== Uncharacterized protein (TCDM_07535) in Trypanosoma cruzi ==

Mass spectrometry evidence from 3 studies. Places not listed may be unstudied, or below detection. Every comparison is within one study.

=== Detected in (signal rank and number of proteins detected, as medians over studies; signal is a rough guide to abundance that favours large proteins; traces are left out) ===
cultured cells (Trypanosoma cruzi with Rattus norvegicus) [rank 880 of 3100 (1 study)]
cultured cells [rank 1100 of 3200 (3 studies, 600 to 1300)]

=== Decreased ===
metacyclic trypomastigotes vs epimastigotes [Trypanosoma cruzi Sylvio X10 metacyclic trypomastigotes purified from culture vs Trypanosoma cruzi Sylvio X10 epimastigotes from axenic culture]: 2.6-fold (n=4)
amastigotes vs epimastigotes [Trypanosoma cruzi Sylvio X10 amastigotes purified from infected H9-C2 cardiomyocyte cultures vs Trypanosoma cruzi Sylvio X10 epimastigotes from axenic culture]: 1.5-fold (n=4)
cell-derived trypomastigotes vs epimastigotes [Trypanosoma cruzi Sylvio X10 cell culture-derived trypomastigotes from infected H9-C2 cardiomyocyte cultures vs Trypanosoma cruzi Sylvio X10 epimastigotes from axenic culture]: 1.6-fold (n=4)